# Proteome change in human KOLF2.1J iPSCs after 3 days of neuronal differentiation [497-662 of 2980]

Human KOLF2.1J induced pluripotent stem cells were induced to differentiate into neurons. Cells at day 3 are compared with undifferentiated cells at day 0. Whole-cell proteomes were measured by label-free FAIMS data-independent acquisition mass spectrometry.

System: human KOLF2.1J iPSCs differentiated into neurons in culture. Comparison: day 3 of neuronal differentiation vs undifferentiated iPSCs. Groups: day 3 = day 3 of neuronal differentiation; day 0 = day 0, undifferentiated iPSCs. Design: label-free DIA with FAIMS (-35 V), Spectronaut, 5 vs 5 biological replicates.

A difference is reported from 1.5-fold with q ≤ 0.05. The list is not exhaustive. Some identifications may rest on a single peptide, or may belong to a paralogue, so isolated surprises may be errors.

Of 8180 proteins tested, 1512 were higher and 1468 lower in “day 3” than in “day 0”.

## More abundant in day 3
{"Gene": "POU3F2", "Accession": "P20265", "Fold": "7.1-fold", "Consistent replicates": "5/5"}
{"Gene": "EPHB1", "Accession": "P54762", "Fold": "7.1-fold", "Consistent replicates": "5/5"}
{"Gene": "GPC2", "Accession": "Q8N158", "Fold": "7-fold", "Consistent replicates": "5/5"}
{"Gene": "SCAMP5", "Accession": "Q8TAC9", "Fold": "7-fold", "Consistent replicates": "5/5"}
{"Gene": "NUDT6", "Accession": "P53370", "Fold": "7-fold", "Consistent replicates": "5/5"}
{"Gene": "SULT1A3/SULT1A4", "Accession": "P0DMM9", "Fold": "7-fold", "Consistent replicates": "4/4"}
{"Gene": "DOCK11", "Accession": "Q5JSL3", "Fold": "6.9-fold", "Consistent replicates": "5/5"}
{"Gene": "ZNF160", "Accession": "Q9HCG1", "Fold": "6.9-fold", "Consistent replicates": "5/5"}
{"Gene": "ZFTA", "Accession": "C9JLR9", "Fold": "6.9-fold", "Consistent replicates": "5/5"}
{"Gene": "SYNJ1", "Accession": "O43426", "Fold": "6.9-fold", "Consistent replicates": "5/5"}
{"Gene": "LOXL1", "Accession": "Q08397", "Fold": "6.7-fold", "Consistent replicates": "5/5"}
{"Gene": "MSANTD4", "Accession": "Q8NCY6", "Fold": "6.7-fold", "Consistent replicates": "5/5"}
{"Gene": "INHBE", "Accession": "P58166", "Fold": "6.6-fold", "Consistent replicates": "5/5"}
{"Gene": "TIAM2", "Accession": "Q8IVF5", "Fold": "6.6-fold", "Consistent replicates": "5/5"}
{"Gene": "WIPI1", "Accession": "Q5MNZ9", "Fold": "6.6-fold", "Consistent replicates": "5/5"}
{"Gene": "MAN2B2", "Accession": "Q9Y2E5", "Fold": "6.6-fold", "Consistent replicates": "5/5"}
{"Gene": "RPS27A", "Accession": "P62979", "Fold": "6.6-fold", "Consistent replicates": "4/5"}
{"Gene": "MAP1B", "Accession": "P46821", "Fold": "6.5-fold", "Consistent replicates": "5/5"}
{"Gene": "NFASC", "Accession": "O94856", "Fold": "6.5-fold", "Consistent replicates": "5/5"}
{"Gene": "DENND2B", "Accession": "P78524", "Fold": "6.4-fold", "Consistent replicates": "5/5"}
{"Gene": "GAA", "Accession": "P10253", "Fold": "6.3-fold", "Consistent replicates": "5/5"}
{"Gene": "GDF15", "Accession": "Q99988", "Fold": "6.3-fold", "Consistent replicates": "5/5"}
{"Gene": "SHF", "Accession": "H0YLD8", "Fold": "6.2-fold", "Consistent replicates": "5/5"}
{"Gene": "CADM3", "Accession": "Q8N126", "Fold": "6.2-fold", "Consistent replicates": "5/5"}
{"Gene": "LRFN3", "Accession": "Q9BTN0", "Fold": "6.2-fold", "Consistent replicates": "5/5"}
{"Gene": "IFFO2", "Accession": "Q5TF58", "Fold": "6.2-fold", "Consistent replicates": "5/5"}
{"Gene": "TRIM36", "Accession": "Q9NQ86", "Fold": "6.1-fold", "Consistent replicates": "5/5"}
{"Gene": "RASA4B/RASA4", "Accession": "C9J798", "Fold": "6.1-fold", "Consistent replicates": "5/5"}
{"Gene": "PPP2R5B", "Accession": "Q15173", "Fold": "6.1-fold", "Consistent replicates": "5/5"}
{"Gene": "KLHDC8B", "Accession": "Q8IXV7", "Fold": "6.1-fold", "Consistent replicates": "5/5"}
{"Gene": "GALNT16", "Accession": "Q8N428", "Fold": "6-fold", "Consistent replicates": "5/5"}
{"Gene": "NOVA1", "Accession": "P51513", "Fold": "6-fold", "Consistent replicates": "5/5"}
{"Gene": "SYNDIG1", "Accession": "Q9H7V2", "Fold": "6-fold", "Consistent replicates": "5/5"}
{"Gene": "PKDCC", "Accession": "Q504Y2", "Fold": "5.9-fold", "Consistent replicates": "5/5"}
{"Gene": "PDCD4", "Accession": "Q53EL6", "Fold": "5.9-fold", "Consistent replicates": "5/5"}
{"Gene": "CKB", "Accession": "P12277", "Fold": "5.9-fold", "Consistent replicates": "5/5"}
{"Gene": "ZKSCAN1", "Accession": "P17029", "Fold": "5.9-fold", "Consistent replicates": "5/5"}
{"Gene": "MRC2", "Accession": "Q9UBG0", "Fold": "5.8-fold", "Consistent replicates": "5/5"}
{"Gene": "NIPSNAP3A", "Accession": "Q9UFN0", "Fold": "5.8-fold", "Consistent replicates": "5/5"}
{"Gene": "MSI1", "Accession": "O43347", "Fold": "5.7-fold", "Consistent replicates": "5/5"}
{"Gene": "RFTN1", "Accession": "Q14699", "Fold": "5.7-fold", "Consistent replicates": "5/5"}
{"Gene": "DNAJB9", "Accession": "Q9UBS3", "Fold": "5.7-fold", "Consistent replicates": "5/5"}
{"Gene": "ATXN7L2", "Accession": "Q5T6C5", "Fold": "5.6-fold", "Consistent replicates": "5/5"}
{"Gene": "PDLIM4", "Accession": "P50479", "Fold": "5.6-fold", "Consistent replicates": "5/5"}
{"Gene": "NIPSNAP3B", "Accession": "Q9BS92", "Fold": "5.5-fold", "Consistent replicates": "4/4"}
{"Gene": "SMARCA2", "Accession": "P51531", "Fold": "5.4-fold", "Consistent replicates": "5/5"}
{"Gene": "PHC1", "Accession": "P78364", "Fold": "5.4-fold", "Consistent replicates": "5/5"}
{"Gene": "SRR", "Accession": "Q9GZT4", "Fold": "5.4-fold", "Consistent replicates": "5/5"}
{"Gene": "CELSR3", "Accession": "Q9NYQ7", "Fold": "5.4-fold", "Consistent replicates": "5/5"}
{"Gene": "ACTN3", "Accession": "Q08043", "Fold": "5.4-fold", "Consistent replicates": "5/5"}
{"Gene": "PTGR3", "Accession": "Q8N4Q0", "Fold": "5.3-fold", "Consistent replicates": "5/5"}
{"Gene": "CLMN", "Accession": "Q96JQ2", "Fold": "5.3-fold", "Consistent replicates": "5/5"}
{"Gene": "ANK2", "Accession": "A0A5F9ZH30", "Fold": "5.3-fold", "Consistent replicates": "5/5"}
{"Gene": "CELSR2", "Accession": "Q9HCU4", "Fold": "5.3-fold", "Consistent replicates": "5/5"}
{"Gene": "SIPA1L2", "Accession": "Q9P2F8", "Fold": "5.2-fold", "Consistent replicates": "5/5"}
{"Gene": "CCDC82", "Accession": "Q8N4S0", "Fold": "5.2-fold", "Consistent replicates": "5/5"}
{"Gene": "ANO8", "Accession": "Q9HCE9", "Fold": "5.2-fold", "Consistent replicates": "5/5"}
{"Gene": "FITM2", "Accession": "Q8N6M3", "Fold": "5.1-fold", "Consistent replicates": "5/5"}
{"Gene": "ARPIN", "Accession": "Q7Z6K5", "Fold": "5.1-fold", "Consistent replicates": "5/5"}
{"Gene": "ARHGEF17", "Accession": "Q96PE2", "Fold": "5.1-fold", "Consistent replicates": "5/5"}
{"Gene": "PSD3", "Accession": "Q9NYI0", "Fold": "5.1-fold", "Consistent replicates": "5/5"}
{"Gene": "SERPINI1", "Accession": "Q99574", "Fold": "5.1-fold", "Consistent replicates": "5/5"}
{"Gene": "DCLK1", "Accession": "O15075", "Fold": "5-fold", "Consistent replicates": "5/5"}
{"Gene": "ACSF2", "Accession": "Q96CM8", "Fold": "5-fold", "Consistent replicates": "5/5"}
{"Gene": "SENP7", "Accession": "Q9BQF6", "Fold": "5-fold", "Consistent replicates": "5/5"}
{"Gene": "SLC12A2", "Accession": "P55011", "Fold": "5-fold", "Consistent replicates": "5/5"}
{"Gene": "PLXND1", "Accession": "Q9Y4D7", "Fold": "5-fold", "Consistent replicates": "5/5"}
{"Gene": "IGDCC4", "Accession": "Q8TDY8", "Fold": "5-fold", "Consistent replicates": "5/5"}
{"Gene": "KLF13", "Accession": "Q9Y2Y9", "Fold": "4.9-fold", "Consistent replicates": "5/5"}
{"Gene": "FRMD6", "Accession": "Q96NE9", "Fold": "4.9-fold", "Consistent replicates": "5/5"}
{"Gene": "CBARP", "Accession": "Q8N350", "Fold": "4.9-fold", "Consistent replicates": "5/5"}
{"Gene": "ZNF267", "Accession": "Q14586", "Fold": "4.9-fold", "Consistent replicates": "4/4"}
{"Gene": "HP1BP3", "Accession": "Q5SSJ5", "Fold": "4.8-fold", "Consistent replicates": "5/5"}
{"Gene": "EDIL3", "Accession": "O43854", "Fold": "4.8-fold", "Consistent replicates": "5/5"}
{"Gene": "ATP8A1", "Accession": "Q9Y2Q0", "Fold": "4.8-fold", "Consistent replicates": "5/5"}
{"Gene": "PCOLCE2", "Accession": "Q9UKZ9", "Fold": "4.8-fold", "Consistent replicates": "5/5"}
{"Gene": "MICAL1", "Accession": "Q8TDZ2", "Fold": "4.8-fold", "Consistent replicates": "5/5"}
{"Gene": "AGAP1", "Accession": "Q9UPQ3", "Fold": "4.8-fold", "Consistent replicates": "5/5"}
{"Gene": "SUN2", "Accession": "Q9UH99", "Fold": "4.8-fold", "Consistent replicates": "5/5"}
{"Gene": "IGSF3", "Accession": "O75054", "Fold": "4.8-fold", "Consistent replicates": "5/5"}
{"Gene": "HSD17B8", "Accession": "Q92506", "Fold": "4.8-fold", "Consistent replicates": "5/5"}
{"Gene": "LIG4", "Accession": "P49917", "Fold": "4.8-fold", "Consistent replicates": "5/5"}
{"Gene": "TTC7B", "Accession": "Q86TV6", "Fold": "4.8-fold", "Consistent replicates": "5/5"}

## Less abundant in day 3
{"Gene": "EXO1", "Accession": "Q9UQ84", "Fold": "5.5-fold", "Consistent replicates": "5/5"}
{"Gene": "NAV3", "Accession": "Q8IVL0", "Fold": "5.5-fold", "Consistent replicates": "4/4"}
{"Gene": "TACC3", "Accession": "Q9Y6A5", "Fold": "5.4-fold", "Consistent replicates": "5/5"}
{"Gene": "L1RE1", "Accession": "Q9UN81", "Fold": "5.4-fold", "Consistent replicates": "5/5"}
{"Gene": "LAPTM4A", "Accession": "Q15012", "Fold": "5.4-fold", "Consistent replicates": "5/5"}
{"Gene": "CARD10", "Accession": "Q9BWT7", "Fold": "5.4-fold", "Consistent replicates": "2/2"}
{"Gene": "NIBAN1", "Accession": "Q9BZQ8", "Fold": "5.4-fold", "Consistent replicates": "2/2"}
{"Gene": "ARAP3", "Accession": "Q8WWN8", "Fold": "5.3-fold", "Consistent replicates": "5/5"}
{"Gene": "MYORG", "Accession": "Q6NSJ0", "Fold": "5.2-fold", "Consistent replicates": "5/5"}
{"Gene": "EPPK1", "Accession": "P58107", "Fold": "5.2-fold", "Consistent replicates": "5/5"}
{"Gene": "UGT8", "Accession": "Q16880", "Fold": "5.2-fold", "Consistent replicates": "5/5"}
{"Gene": "SALL2", "Accession": "F5H433", "Fold": "5.1-fold", "Consistent replicates": "5/5"}
{"Gene": "SLC46A1", "Accession": "Q96NT5", "Fold": "5.1-fold", "Consistent replicates": "5/5"}
{"Gene": "TAPBP", "Accession": "O15533", "Fold": "5.1-fold", "Consistent replicates": "3/3"}
{"Gene": "ACOT11", "Accession": "Q8WXI4", "Fold": "5-fold", "Consistent replicates": "5/5"}
{"Gene": "PLCH1", "Accession": "Q4KWH8", "Fold": "5-fold", "Consistent replicates": "5/5"}
{"Gene": "LGALS3BP", "Accession": "Q08380", "Fold": "5-fold", "Consistent replicates": "5/5"}
{"Gene": "TGIF1", "Accession": "Q15583", "Fold": "5-fold", "Consistent replicates": "3/3"}
{"Gene": "UNG", "Accession": "P13051", "Fold": "5-fold", "Consistent replicates": "5/5"}
{"Gene": "ZNF69", "Accession": "Q9UC07", "Fold": "5-fold", "Consistent replicates": "5/5"}
{"Gene": "SERPING1", "Accession": "P05155", "Fold": "5-fold", "Consistent replicates": "4/4"}
{"Gene": "CDO1", "Accession": "Q16878", "Fold": "5-fold", "Consistent replicates": "5/5"}
{"Gene": "CDCA3", "Accession": "Q99618", "Fold": "4.9-fold", "Consistent replicates": "3/3"}
{"Gene": "TTC39C", "Accession": "Q8N584", "Fold": "4.9-fold", "Consistent replicates": "4/4"}
{"Gene": "CHMP4C", "Accession": "Q96CF2", "Fold": "4.9-fold", "Consistent replicates": "2/2"}
{"Gene": "TMT1A", "Accession": "Q9H8H3", "Fold": "4.9-fold", "Consistent replicates": "5/5"}
{"Gene": "NUFIP1", "Accession": "Q9UHK0", "Fold": "4.9-fold", "Consistent replicates": "5/5"}
{"Gene": "SH3D19", "Accession": "Q5HYK7", "Fold": "4.8-fold", "Consistent replicates": "5/5"}
{"Gene": "JPH1", "Accession": "Q9HDC5", "Fold": "4.8-fold", "Consistent replicates": "3/3"}
{"Gene": "IRF2BPL", "Accession": "Q9H1B7", "Fold": "4.8-fold", "Consistent replicates": "5/5"}
{"Gene": "SPART", "Accession": "Q8N0X7", "Fold": "4.8-fold", "Consistent replicates": "5/5"}
{"Gene": "FHL2", "Accession": "Q14192", "Fold": "4.8-fold", "Consistent replicates": "5/5"}
{"Gene": "FAR2", "Accession": "Q96K12", "Fold": "4.8-fold", "Consistent replicates": "3/3"}
{"Gene": "PDE5A", "Accession": "O76074", "Fold": "4.8-fold", "Consistent replicates": "5/5"}
{"Gene": "FHOD1", "Accession": "Q9Y613", "Fold": "4.7-fold", "Consistent replicates": "5/5"}
{"Gene": "ITPR3", "Accession": "Q14573", "Fold": "4.7-fold", "Consistent replicates": "5/5"}
{"Gene": "COL6A2", "Accession": "P12110", "Fold": "4.7-fold", "Consistent replicates": "5/5"}
{"Gene": "CGN", "Accession": "Q9P2M7", "Fold": "4.7-fold", "Consistent replicates": "5/5"}
{"Gene": "CDCA7", "Accession": "Q9BWT1", "Fold": "4.7-fold", "Consistent replicates": "5/5"}
{"Gene": "SDC1", "Accession": "P18827", "Fold": "4.7-fold", "Consistent replicates": "5/5"}
{"Gene": "RIPK2", "Accession": "O43353", "Fold": "4.6-fold", "Consistent replicates": "5/5"}
{"Gene": "PLEKHA7", "Accession": "Q6IQ23", "Fold": "4.6-fold", "Consistent replicates": "5/5"}
{"Gene": "PRDM14", "Accession": "Q9GZV8", "Fold": "4.6-fold", "Consistent replicates": "5/5"}
{"Gene": "CYP2S1", "Accession": "Q96SQ9", "Fold": "4.6-fold", "Consistent replicates": "5/5"}
{"Gene": "KCNN2", "Accession": "A0A3F2YNY5", "Fold": "4.6-fold", "Consistent replicates": "2/2"}
{"Gene": "TYRO3", "Accession": "Q06418", "Fold": "4.6-fold", "Consistent replicates": "5/5"}
{"Gene": "PARVB", "Accession": "Q9HBI1", "Fold": "4.6-fold", "Consistent replicates": "3/3"}
{"Gene": "MACF1", "Accession": "A0A286YES6", "Fold": "4.5-fold", "Consistent replicates": "5/5"}
{"Gene": "AKR1C3", "Accession": "P42330", "Fold": "4.5-fold", "Consistent replicates": "4/4"}
{"Gene": "ZNHIT3", "Accession": "Q15649", "Fold": "4.5-fold", "Consistent replicates": "5/5"}
{"Gene": "SEMA6A", "Accession": "Q9H2E6", "Fold": "4.5-fold", "Consistent replicates": "5/5"}
{"Gene": "ESPL1", "Accession": "Q14674", "Fold": "4.5-fold", "Consistent replicates": "5/5"}
{"Gene": "ARMCX2", "Accession": "Q7L311", "Fold": "4.5-fold", "Consistent replicates": "5/5"}
{"Gene": "PIPOX", "Accession": "Q9P0Z9", "Fold": "4.5-fold", "Consistent replicates": "5/5"}
{"Gene": "TSR3", "Accession": "Q9UJK0", "Fold": "4.5-fold", "Consistent replicates": "5/5"}
{"Gene": "KIF1C", "Accession": "O43896", "Fold": "4.5-fold", "Consistent replicates": "3/3"}
{"Gene": "PTPN14", "Accession": "Q15678", "Fold": "4.4-fold", "Consistent replicates": "5/5"}
{"Gene": "KCTD3", "Accession": "Q9Y597", "Fold": "4.4-fold", "Consistent replicates": "2/2"}
{"Gene": "BBS4", "Accession": "Q96RK4", "Fold": "4.4-fold", "Consistent replicates": "5/5"}
{"Gene": "MRFAP1L1/MRFAP1", "Accession": "Q96HT8", "Fold": "4.4-fold", "Consistent replicates": "4/4"}
{"Gene": "FLT1", "Accession": "P17948", "Fold": "4.4-fold", "Consistent replicates": "5/5"}
{"Gene": "PCDH7", "Accession": "O60245", "Fold": "4.4-fold", "Consistent replicates": "2/2"}
{"Gene": "RPL22L1", "Accession": "Q6P5R6", "Fold": "4.4-fold", "Consistent replicates": "5/5"}
{"Gene": "VCAN", "Accession": "P13611", "Fold": "4.4-fold", "Consistent replicates": "5/5"}
{"Gene": "SFRP1", "Accession": "Q8N474", "Fold": "4.3-fold", "Consistent replicates": "5/5"}
{"Gene": "FOXL2", "Accession": "P58012", "Fold": "4.3-fold", "Consistent replicates": "3/3"}
{"Gene": "BUB1", "Accession": "O43683", "Fold": "4.3-fold", "Consistent replicates": "5/5"}
{"Gene": "PRR36", "Accession": "Q9H6K5", "Fold": "4.3-fold", "Consistent replicates": "5/5"}
{"Gene": "ZNF616", "Accession": "Q08AN1", "Fold": "4.2-fold", "Consistent replicates": "2/2"}
{"Gene": "VSNL1", "Accession": "P62760", "Fold": "4.2-fold", "Consistent replicates": "5/5"}
{"Gene": "CNN2", "Accession": "Q99439", "Fold": "4.2-fold", "Consistent replicates": "5/5"}
{"Gene": "HSD11B2", "Accession": "P80365", "Fold": "4.2-fold", "Consistent replicates": "5/5"}
{"Gene": "TGFB1I1", "Accession": "O43294", "Fold": "4.2-fold", "Consistent replicates": "4/4"}
{"Gene": "H1-1", "Accession": "Q02539", "Fold": "4.2-fold", "Consistent replicates": "3/3"}
{"Gene": "DOCK3", "Accession": "Q8IZD9", "Fold": "4.2-fold", "Consistent replicates": "4/4"}
{"Gene": "TK1", "Accession": "P04183", "Fold": "4.1-fold", "Consistent replicates": "5/5"}
{"Gene": "YAP1", "Accession": "P46937", "Fold": "4.1-fold", "Consistent replicates": "5/5"}
{"Gene": "TTK", "Accession": "P33981", "Fold": "4.1-fold", "Consistent replicates": "5/5"}
{"Gene": "STK26", "Accession": "Q9P289", "Fold": "4.1-fold", "Consistent replicates": "5/5"}
{"Gene": "STAP2", "Accession": "Q9UGK3", "Fold": "4.1-fold", "Consistent replicates": "4/4"}
{"Gene": "MTFR2", "Accession": "Q6P444", "Fold": "4.1-fold", "Consistent replicates": "2/2"}
{"Gene": "HEPH", "Accession": "Q9BQS7", "Fold": "4.1-fold", "Consistent replicates": "5/5"}
{"Gene": "TTC9B", "Accession": "Q8N6N2", "Fold": "4-fold", "Consistent replicates": "2/2"}